**Targeted sphingolipid panel in blood plasma of human current and former smokers**

Blood plasma was collected from current and former smokers in a cohort studying chronic obstructive pulmonary disease (COPD), including people with and without emphysema, chronic bronchitis or exacerbations. A targeted mass spectrometry panel measured sphingolipids, a lipid family built on a sphingoid base that includes signalling molecules such as ceramides and sphingosine 1-phosphate as well as structural lipids such as sphingomyelins and glycosphingolipids. Each species was quantified relative to an internal standard and a pooled quality-control sample.

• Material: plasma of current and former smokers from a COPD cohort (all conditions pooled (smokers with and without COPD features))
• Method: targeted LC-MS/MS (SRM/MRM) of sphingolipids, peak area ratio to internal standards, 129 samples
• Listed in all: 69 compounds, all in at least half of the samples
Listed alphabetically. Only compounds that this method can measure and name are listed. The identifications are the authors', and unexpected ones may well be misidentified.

• Cer 18:1;O2/16:0
• Cer 18:1;O2/18:0
• Cer 18:1;O2/22:0
• Cer 18:1;O2/23:0
• Cer 18:1;O2/24:0
• Cer 18:1;O2/25:0
• Cer 18:1;O2/26:0
• CerP 18:1;O2/16:0
• GD1 18:1;O2/16:0
• GD1 18:1;O2/18:0
• GD1 18:1;O2/20:0
• GD3 18:1;O2/18:0
• GM1 18:1;O2/16:0
• GM1 18:1;O2/18:0
• GM1 18:1;O2/18:1
• GM2 18:1;O2/16:0
• GM2 18:1;O2/18:0
• GM3 18:1;O2/16:0
• GM3 18:1;O2/18:0
• GM3 18:1;O2/18:1
• GM3 18:1;O2/20:0
• GM3 18:1;O2/22:0
• GQ1 18:1;O2/18:0
• GQ1 18:1;O2/20:0
• Hex2Cer 18:1;O2/16:0
• Hex2Cer 18:1;O2/16:0;O
• Hex2Cer 18:1;O2/18:0
• Hex2Cer 18:1;O2/18:0;O
• Hex2Cer 18:1;O2/20:0
• Hex2Cer 18:1;O2/22:0
• Hex2Cer 18:1;O2/24:0
• Hex2Cer 18:1;O2/24:1
• Hex3Cer 18:1;O2/16:0
• Hex3Cer 18:1;O2/18:0
• Hex3Cer 18:1;O2/22:0
• Hex3Cer 18:1;O2/24:0
• HexCer 18:1;O2/16:0
• HexCer 18:1;O2/16:0;O
• HexCer 18:1;O2/18:0
• HexCer 18:1;O2/18:0;O
• HexCer 18:1;O2/20:0
• HexCer 18:1;O2/20:0;O
• HexCer 18:1;O2/22:0
• HexCer 18:1;O2/22:0;O
• HexCer 18:1;O2/24:0
• HexCer 18:1;O2/24:0;O
• HexCer 18:1;O2/24:1
• Hexosylsphingosine
• SHexCer 18:1;O2/16:0
• SHexCer 18:1;O2/20:0
• SHexCer 18:1;O2/22:0
• SM 18:0;O2/16:0
• SM 18:0;O2/17:0
• SM 18:1;O2/14:0
• SM 18:1;O2/14:1
• SM 18:1;O2/16:0
• SM 18:1;O2/16:1
• SM 18:1;O2/18:0
• SM 18:1;O2/18:1
• SM 18:1;O2/20:0
• SM 18:1;O2/22:0
• SM 18:1;O2/23:0
• SM 18:1;O2/24:0
• SM 18:1;O2/24:1
• SM 18:1;O2/25:1
• Sphinganine
• Sphinganine 1-phosphate
• Sphingosine
• Sphingosine 1-phosphate

The panel spans the sphingolipid pathway, from free sphingoid bases and their phosphates through ceramides and ceramide 1-phosphate to sphingomyelins, neutral glycosphingolipids, sulfatides and gangliosides.